== Ugt1a6a, UDP-glucuronosyltransferase, Mus musculus [Q6NSR5] ==

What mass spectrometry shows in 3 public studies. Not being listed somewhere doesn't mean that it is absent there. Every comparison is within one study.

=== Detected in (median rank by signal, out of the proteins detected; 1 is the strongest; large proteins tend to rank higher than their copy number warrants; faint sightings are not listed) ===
  AML12 cells	no. 1500 of 4100 (1 study)
  bone marrow-derived macrophages	no. 3300 of 6100 (1 study)
  fibroblasts	no. 4400 of 7900 (1 study)